Cytochrome b-c1 complex subunit 8 (UQCRQ) in Homo sapiens [O14949] (entries 1 to 299 of 897)

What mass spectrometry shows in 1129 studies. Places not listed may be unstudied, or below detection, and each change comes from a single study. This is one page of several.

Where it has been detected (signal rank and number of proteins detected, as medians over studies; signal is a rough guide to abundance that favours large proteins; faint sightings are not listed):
• interventricular septum	rank 50 of 5400 (1 study)
• jejunal enterocytes	rank 89 of 6200 (1 study)
• jejunal mucosa	rank 120 of 6400 (1 study)
• jejunal enteroids	rank 130 of 6700 (1 study)
• rectal cancer	rank 140 of 4000 (1 study)
• left ventricle myocardium	rank 120 of 2700 (3 studies, 120 to 460)
• OV231 cells	rank 280 of 7200 (1 study)
• leukemic stem/progenitor cells	rank 290 of 7800 (1 study)
• soleus muscle	rank 230 of 4700 (2 studies, 220 to 240)
• mobilized peripheral blood CD34+ cells	rank 330 of 8300 (1 study)
• cultured adipocytes	rank 300 of 6000 (1 study)
• myocardium	rank 200 of 2800 (1 study)
• Merkel cell carcinoma xenograft tumor (Homo sapiens with Mus musculus)	rank 400 of 11000 (1 study)
• left ventricle	rank 280 of 5000 (5 studies, 220 to 430)
• left atrium	rank 300 of 5300 (1 study)
• glioblastoma primary cells	rank 250 of 3200 (1 study)
• pelvis bone marrow	rank 340 of 5500 (1 study)
• induced hepatocytes	rank 380 of 5900 (1 study)
• vertebra bone marrow	rank 370 of 5400 (1 study)
• right atrial appendage	rank 330 of 3900 (1 study)
• pheochromocytoma cells	rank 320 of 3600 (1 study)
• type 1 skeletal muscle fibers	rank 230 of 1900 (1 study)
• tonsil	rank 380 of 5000 (1 study)
• right ventricle myocardium	rank 280 of 2600 (1 study)
• cardiac organoids	rank 400 of 5200 (2 studies, 130 to 660)
• skin tumor	rank 460 of 6500 (1 study)
• intervertebral disc (Homo sapiens with Mycobacterium tuberculosis)	rank 220 of 1400 (1 study)
• OVCAR-3 cells	rank 540 of 8700 (2 studies, 360 to 720)
• cerebral cortex	rank 440 of 5500 (5 studies, 190 to 2100)
• sensorimotor cortex	rank 350 of 3200 (1 study)
• valve interstitial cells	rank 540 of 7600 (1 study)
• nasal epithelium ALI culture (Homo sapiens with Severe acute respiratory syndrome coronavirus 2)	rank 410 of 4300 (1 study)
• PEO1 cells	rank 500 of 6300 (1 study)
• entorhinal cortex	rank 450 of 4800 (1 study)
• type 2 skeletal muscle fibers	rank 280 of 1900 (1 study)
• parietal cortex	rank 410 of 3700 (1 study)
• heart	rank 350 of 2800 (5 studies, 71 to 1100)
• nasal epithelium ALI culture	rank 440 of 4300 (1 study)
• colon goblet cells	rank 560 of 6800 (1 study)
• substantia nigra	rank 480 of 4800 (3 studies, 220 to 850)
• MDA-MB-415 cells	rank 440 of 4000 (1 study)
• pelvis	rank 520 of 5400 (1 study)
• jejunum	rank 91 of 160 (1 study)
• skeletal muscle fibers	rank 340 of 2200 (7 studies, 200 to 1500)
• skeletal muscle	rank 340 of 2100 (17 studies, middle half 290 to 420)
• occipital cortex	rank 460 of 3800 (1 study)
• primary hepatocytes	rank 540 of 4900 (3 studies, 510 to 580)
• heart left ventricle	rank 440 of 3100 (5 studies, 190 to 490)
• middle temporal gyrus	rank 450 of 3200 (1 study)
• adrenal gland	rank 640 of 6300 (3 studies, 440 to 1900)
• right atrium	rank 590 of 5200 (2 studies, 300 to 870)
• bone marrow	rank 510 of 3800 (2 studies, 440 to 570)
• transplanted colon organoids	rank 560 of 4700 (1 study)
• muscle-tendon tissue	rank 450 of 3000 (1 study)
• temporal lobe	rank 510 of 3800 (1 study)
• prostate cancer organoids	rank 710 of 7100 (1 study)
• bronchoalveolar lavage fluid	rank 580 of 4600 (1 study)
• HCC1937 cells	rank 540 of 4100 (1 study)
• skull bone marrow	rank 560 of 4300 (1 study)
• brain	rank 600 of 4700 (5 studies, 530 to 1000)
• stem cell-derived islets	rank 620 of 4700 (1 study)
• frontal cortex	rank 550 of 3500 (6 studies, 140 to 2100)
• OV81.2 cells	rank 810 of 7200 (1 study)
• skin organoid epidermis	rank 800 of 7100 (1 study)
• LGG275 astrocytoma cells	rank 700 of 5300 (1 study)
• cerebellum	rank 590 of 3700 (5 studies, 450 to 1800)
• KM12SM cells	rank 800 of 6700 (1 study)
• epidermis	rank 490 of 2400 (2 studies, 470 to 500)
• duodenum	rank 380 of 1500 (1 study)
• subcutaneous adipose tissue	rank 630 of 3900 (3 studies, 360 to 1300)
• KM12C cells	rank 820 of 6800 (1 study)
• intestinal organoid monolayers (Homo sapiens with microbial community)	rank 810 of 6300 (1 study)
• NCI-H660 cells	rank 1000 of 9500 (1 study)
• brain organoids (Homo sapiens with Oropouche virus)	rank 750 of 5200 (1 study)
• differentiated neural progenitor cells	rank 810 of 5900 (1 study)
• prostate tumor orthograft (Homo sapiens with Mus musculus)	rank 580 of 3000 (1 study)
• neurons	rank 810 of 5800 (1 study)
• AML cells	rank 820 of 5800 (4 studies, 650 to 3000)
• SEM cells	rank 960 of 8100 (1 study)
• cardiac microtissue	rank 620 of 3300 (1 study)
• gastric cancer cell lines	rank 940 of 7500 (1 study)
• kidney cortex	rank 740 of 4600 (2 studies, 630 to 860)
• oral squamous cell carcinoma	rank 750 of 4600 (1 study)
• diffuse intrinsic pontine glioma cells	rank 570 of 2600 (1 study)
• CD4+ T cells	rank 990 of 7700 (3 studies, 450 to 4400)
• microglia	rank 960 of 7200 (1 study)
• double-positive cells	rank 860 of 5800 (1 study)
• iPSC-derived cardiomyocytes	rank 770 of 4600 (6 studies, 400 to 900)
• MCF10A cells	rank 800 of 4900 (8 studies, middle half 570 to 900)
• brain parenchyma	rank 280 of 570 (1 study)
• pancreatic ductal adenocarcinoma xenograft (Homo sapiens with Mus musculus)	rank 610 of 2800 (1 study)
• prostate cancer cells	rank 1100 of 8400 (2 studies, 880 to 1200)
• telencephalic organoids	rank 890 of 5900 (1 study)
• intervertebral disc	rank 450 of 1400 (1 study)
• hepatocytes	rank 720 of 3500 (7 studies, 320 to 1200)
• Ramos cells	rank 890 of 5400 (4 studies, 670 to 1700)
• medulloblastoma tumor	rank 1100 of 8300 (1 study)
• left atrial appendage	rank 580 of 2200 (1 study)
• anus	rank 630 of 2600 (1 study)
• limbal epithelial stem cells	rank 800 of 4100 (1 study)
• imBMEP-A cells	rank 750 of 3500 (1 study)
• vertebra	rank 960 of 5700 (1 study)
• NUGC-4 cells	rank 610 of 2300 (1 study)
• medulla oblongata	rank 690 of 2900 (1 study)
• HT-29 cells	rank 1100 of 7500 (5 studies, 830 to 2700)
• astrocytes (Homo sapiens with Human immunodeficiency virus 1 with Severe acute respiratory syndrome coronavirus 2)	rank 970 of 5600 (1 study)
• teratoma	rank 760 of 3400 (1 study)
• colon organoids	rank 960 of 5400 (2 studies, 690 to 1200)
• endothelial colony forming cells	rank 1200 of 8300 (1 study)
• SK-MEL-28 cells	rank 1100 of 7000 (2 studies, 590 to 1600)
• HEL cells	rank 980 of 5500 (1 study)
• esophageal epithelium	rank 660 of 2500 (1 study)
• occipital artery	rank 860 of 4200 (1 study)
• stem cell-derived cardiomyocyte aggregates	rank 840 of 4000 (1 study)
• exocrine pancreas	rank 1000 of 5800 (2 studies, 860 to 1200)
• BLM cells	rank 1200 of 7700 (1 study)
• HLE-B3 cells	rank 910 of 4600 (1 study)
• ascending colon	rank 640 of 2300 (1 study)
• HepaRG cells	rank 640 of 2200 (3 studies, 510 to 660)
• astrocytes (Homo sapiens with Severe acute respiratory syndrome coronavirus 2)	rank 1000 of 5600 (1 study)
• colon	rank 890 of 4300 (7 studies, 360 to 1500)
• retina	rank 870 of 4100 (2 studies, 780 to 960)
• liver spheroids	rank 830 of 3700 (2 studies, 580 to 1100)
• DAOY cells	rank 1100 of 7000 (1 study)
• LP-1 cells	rank 1200 of 8100 (1 study)
• brainstem	rank 880 of 4000 (1 study)
• temporal cortex	rank 960 of 4800 (2 studies, 800 to 1100)
• colorectal cancer organoids	rank 1100 of 6200 (3 studies, 590 to 3000)
• premotor cortex	rank 860 of 3700 (1 study)
• iPSC-derived cardiac cells	rank 1200 of 6800 (1 study)
• EOL-1 cells	rank 1100 of 5900 (1 study)
• glioblastoma cells	rank 1100 of 6400 (5 studies, 670 to 3400)
• CD8+ CAR-T cells	rank 1100 of 6400 (1 study)
• VCaP cells	rank 1100 of 6300 (2 studies, 850 to 1400)
• H1299 cells	rank 1200 of 7300 (3 studies, 650 to 2600)
• RH36 cells	rank 940 of 4300 (1 study)
• SCC-25 cells	rank 830 of 3300 (1 study)
• SW1463 cells	rank 1400 of 8600 (1 study)
• A549-ACE2 cells (Homo sapiens with Severe acute respiratory syndrome-related coronavirus)	rank 1100 of 5700 (1 study)
• anterior lens capsule	rank 1100 of 5500 (1 study)
• CA1 region of hippocampus	rank 1100 of 5300 (1 study)
• EBC-1 cells	rank 1000 of 5000 (2 studies, 400 to 1700)
• WM239A cells	rank 1300 of 7200 (1 study)
• monocyte-derived macrophages	rank 1100 of 5000 (8 studies, middle half 980 to 1300)
• sperm	rank 860 of 3300 (8 studies, middle half 440 to 1100)
• ME-1 cells	rank 1100 of 5800 (1 study)
• CD4+ CAR-T cells	rank 1100 of 5100 (1 study)
• hepatocyte-like cells	rank 860 of 3300 (1 study)
• MOLM-13 cells	rank 1300 of 7600 (2 studies, 930 to 1700)
• kidney	rank 790 of 2700 (8 studies, middle half 650 to 1000)
• THP-1 cells (Homo sapiens with Semliki Forest virus)	rank 1100 of 4900 (1 study)
• chronic lymphocytic leukemia cells	rank 920 of 3600 (2 studies, 780 to 1100)
• iPSC-derived myoblasts	rank 1200 of 5700 (1 study)
• MKN45 cells	rank 760 of 2400 (1 study)
• melanoma	rank 1200 of 6100 (2 studies, 1100 to 1300)
• thoracic aorta	rank 1300 of 6800 (1 study)
• NCI-H292 cells	rank 1200 of 6000 (1 study)
• H441 cells	rank 1400 of 7600 (3 studies, 1200 to 1900)
• liver sinusoidal endothelial cells	rank 1300 of 6800 (1 study)
• gingival epithelial cells	rank 520 of 1100 (1 study)
• prefrontal cortex	rank 1100 of 5000 (2 studies, 490 to 1700)
• liver metastasis	rank 1300 of 7000 (1 study)
• HEL92.1.7 cells	rank 1200 of 5800 (1 study)
• SiHa cells (Homo sapiens with Human papillomavirus type 16)	rank 990 of 3900 (1 study)
• CuFi-5 cells	rank 960 of 3700 (1 study)
• patient-derived glioblastoma cells	rank 1000 of 4100 (1 study)
• patient-derived tumoroids	rank 1300 of 6600 (1 study)
• skull	rank 1000 of 4200 (2 studies)
• iPSC-derived microglia	rank 1100 of 4800 (4 studies, 730 to 3100)
• HEK293T cells (Homo sapiens with Severe acute respiratory syndrome coronavirus 2)	rank 1200 of 5200 (1 study)
• A431 cells	rank 1500 of 7900 (3 studies, 270 to 1600)
• SIG-M5 cells	rank 1300 of 5800 (1 study)
• high-grade glioma	rank 1100 of 4600 (1 study)
• MV4-11 cells	rank 1300 of 6000 (5 studies, 940 to 2200)
• AsPC-1 cells	rank 1100 of 4600 (2 studies, 1000 to 1200)
• enteroids	rank 1300 of 6300 (1 study)
• hippocampus	rank 1100 of 4100 (4 studies, 390 to 1800)
• Calu-3 cells	rank 1400 of 7400 (2 studies, 1300 to 1500)
• QBI-293 cells	rank 1400 of 7000 (1 study)
• iPSC-derived cardioids	rank 1100 of 4600 (1 study)
• PLB-985 cells	rank 1300 of 5900 (1 study)
• HepG2 cells	rank 1400 of 7000 (16 studies, middle half 1200 to 2100)
• OCI-AML5 cells	rank 1300 of 5900 (1 study)
• NCI-H2030 cells	rank 1300 of 5600 (2 studies, 970 to 1500)
• MEG-01 cells	rank 1400 of 7300 (2 studies, 1200 to 1700)
• HSC-6 cells	rank 960 of 3200 (1 study)
• colorectal tumor	rank 1200 of 5100 (4 studies, 910 to 2100)
• HCT-15 cells	rank 1300 of 5900 (2 studies, 880 to 1700)
• 22Rv1 cells	rank 1200 of 5100 (9 studies, middle half 470 to 2000)
• KURAMOCHI cells	rank 1200 of 5100 (1 study)
• neural progenitor cells	rank 1500 of 7300 (3 studies, 850 to 2100)
• meninges	rank 950 of 3100 (1 study)
• PSN1 cells	rank 1600 of 8900 (1 study)
• SKM-1 cells	rank 1300 of 6000 (1 study)
• myotubes	rank 1000 of 3700 (2 studies, 980 to 1100)
• induced neurons	rank 1400 of 6700 (4 studies, 1200 to 2500)
• RD cells	rank 1500 of 7700 (2 studies, 1400 to 1600)
• liver	rank 1200 of 4800 (18 studies, middle half 730 to 1700)
• 2-cell embryo	rank 1400 of 6100 (1 study)
• visceral adipose tissue	rank 840 of 2400 (2 studies, 690 to 1000)
• MCF7 cells	rank 1200 of 4600 (23 studies, middle half 750 to 1300)
• proximal colon	rank 690 of 1600 (1 study)
• breast tumor	rank 1200 of 4600 (5 studies, 370 to 2300)
• OPM-2 cells	rank 1600 of 8100 (1 study)
• hepatocyte spheroids	rank 990 of 3200 (3 studies, 520 to 1200)
• terminal ileum	rank 680 of 1500 (1 study)
• lung endothelial cells	rank 1600 of 8500 (1 study)
• Hs 766T cells	rank 920 of 2700 (1 study)
• LNCaP AI cells	rank 1400 of 6700 (1 study)
• pericytes (Homo sapiens with Severe acute respiratory syndrome coronavirus 2)	rank 1400 of 6500 (1 study)
• HSMM-C3 cells	rank 1100 of 4100 (1 study)
• Caco-2 cells	rank 1200 of 4500 (5 studies, 690 to 2600)
• BT-549 cells	rank 1500 of 7000 (3 studies, 1100 to 3100)
• iPSC-derived midbrain dopaminergic neurons	rank 1500 of 6800 (2 studies, 370 to 2500)
• SK-MEL-147 cells	rank 1600 of 8000 (1 study)
• placental villi	rank 1000 of 3200 (1 study)
• medulloblastoma	rank 1600 of 7700 (2 studies, 1100 to 2100)
• pancreatic islets	rank 1200 of 4700 (3 studies, 880 to 1300)
• low-grade serous ovarian carcinoma cell lines	rank 1300 of 5500 (1 study)
• hippocampal graft (Homo sapiens with Mus musculus)	rank 1600 of 7600 (1 study)
• Hs 578T cells	rank 1400 of 5800 (1 study)
• brain endothelial cells	rank 1700 of 8500 (1 study)
• kidney endothelial cells	rank 1700 of 8500 (1 study)
• THP-1 cells (Homo sapiens with Mycobacterium marinum)	rank 1000 of 3100 (1 study)
• distal colon	rank 720 of 1600 (1 study)
• N/TERT-1 keratinocytes	rank 1500 of 6900 (1 study)
• SaOS-2 cells	rank 1300 of 5400 (2 studies, 680 to 2000)
• OCI-AML2 cells	rank 1400 of 6100 (1 study)
• LPS141 cells	rank 1500 of 6600 (1 study)
• liver endothelial cells	rank 1700 of 8400 (1 study)
• glioma stem cells	rank 1500 of 7000 (3 studies, 780 to 2200)
• monocytes (Homo sapiens with Zika virus)	rank 980 of 2800 (1 study)
• peripheral blood AML blasts	rank 1400 of 5500 (1 study)
• peripheral blood leukemia cells	rank 1400 of 5600 (3 studies, 1300 to 1400)
• LS174T cells	rank 1400 of 6000 (1 study)
• hepatic progenitor cells	rank 1100 of 3400 (1 study)
• bladder cancer cell lines	rank 1300 of 4900 (1 study)
• Calu-3 cells (Homo sapiens with Severe acute respiratory syndrome coronavirus 2)	rank 1600 of 7400 (4 studies, 1100 to 3200)
• SD-1 cells	rank 1400 of 5700 (1 study)
• temporal artery	rank 1200 of 4200 (1 study)
• EA.hy926 cells	rank 1700 of 7900 (2 studies, 1200 to 2200)
• TT cells	rank 1700 of 8100 (1 study)
• H460 cells	rank 1500 of 6500 (1 study)
• KG-1a cells	rank 1500 of 6000 (1 study)
• U2OS cells	rank 1500 of 5800 (12 studies, middle half 1200 to 1800)
• stratum corneum	rank 1100 of 3500 (1 study)
• VL-17A cells	rank 1500 of 6100 (1 study)
• brown adipocytes	rank 1100 of 3100 (1 study)
• white matter	rank 1100 of 3100 (4 studies, 600 to 2500)
• ML-2 cells	rank 1500 of 5800 (1 study)
• iPSC-derived macrophages	rank 1300 of 4500 (4 studies, 1200 to 1400)
• ReN-derived astrocytes	rank 930 of 2300 (1 study)
• hESC-derived organoids	rank 1600 of 7200 (1 study)
• KG-1 cells	rank 1500 of 6000 (1 study)
• THP-1 macrophages	rank 1400 of 5500 (7 studies, 440 to 3900)
• UT-7 cells	rank 1500 of 5900 (1 study)
• ileum	rank 1200 of 3500 (1 study)
• SK-MEL-2 cells	rank 1600 of 6600 (1 study)
• pancreatic tumor	rank 1700 of 7600 (3 studies, 1600 to 2100)
• T47D cells	rank 1400 of 4800 (4 studies, 930 to 1700)
• iPSC-derived neurons	rank 1600 of 6900 (5 studies, 1300 to 2200)
• bronchial epithelial cells (Homo sapiens with Severe acute respiratory syndrome coronavirus 2)	rank 1400 of 5400 (1 study)
• U251 cells	rank 1400 of 5400 (3 studies, 1400 to 2700)
• pericytes (Homo sapiens with Human immunodeficiency virus 1 with Severe acute respiratory syndrome coronavirus 2)	rank 1600 of 6500 (1 study)
• retinal pigment epithelium	rank 1700 of 7100 (1 study)
• HEK293 cells	rank 1600 of 6900 (33 studies, middle half 1300 to 2100)
• bronchial epithelial cells (Homo sapiens with Severe acute respiratory syndrome-related coronavirus)	rank 1500 of 5400 (1 study)
• glioblastoma tumor	rank 1100 of 3100 (1 study)
• HAP1 cells	rank 1700 of 7000 (8 studies, middle half 1200 to 2700)
• thyroid	rank 900 of 2000 (2 studies, 620 to 1200)
• kidney tubules	rank 1400 of 5000 (1 study)
• HFF-1 cells	rank 1400 of 4700 (4 studies, 940 to 2000)
• LNCaP cells	rank 1600 of 6100 (6 studies, 540 to 3600)
• NCI-H1975 cells	rank 1800 of 7900 (1 study)
• THP-1 cells	rank 1400 of 5100 (15 studies, middle half 1100 to 1700)
• A2780 cells	rank 1700 of 7300 (3 studies, 1100 to 1900)
• SK-HEP-1 cells	rank 1200 of 3600 (1 study)
• U-87 MG cells	rank 1700 of 7400 (3 studies, 130 to 1700)
• Huh7 cells (Homo sapiens with MERS coronavirus)	rank 1700 of 6900 (1 study)
• SK-N-BE(2)-C cells	rank 1400 of 4700 (1 study)
• craniopharyngioma	rank 1200 of 3600 (1 study)
• epidermal keratinocytes	rank 1200 of 3400 (2 studies, 800 to 1600)
• kidney tubulointerstitium	rank 1700 of 6800 (1 study)
• 143B cells	rank 1400 of 4500 (1 study)
• pancreas	rank 1400 of 4500 (5 studies, 560 to 1500)
• SET-2 cells	rank 1600 of 5900 (1 study)
• germinal vesicle oocytes	rank 1600 of 6000 (1 study)
• ovarian carcinoma	rank 1400 of 4400 (1 study)
• A549 cells (Homo sapiens with Influenza A virus)	rank 1700 of 7100 (4 studies, 820 to 2500)
• JeKo-1 cells	rank 1500 of 5500 (1 study)
• SW480 cells	rank 1800 of 7400 (6 studies, 1300 to 3200)
• placental villi (Homo sapiens with Zika virus)	rank 1200 of 3200 (1 study)
• lung adenocarcinoma cells	rank 1600 of 5600 (3 studies, 490 to 2000)
• HUVEC	rank 1800 of 7500 (4 studies, 1000 to 1900)
• cortical plate	rank 1100 of 2600 (1 study)
• CD34+ hematopoietic stem/progenitor cells	rank 1700 of 7000 (1 study)
• ChiPS4 cells	rank 1300 of 3900 (1 study)
• RPMI-8226 cells	rank 1600 of 6200 (2 studies, 1400 to 1900)
• blood outgrowth endothelial cells	rank 1900 of 8300 (1 study)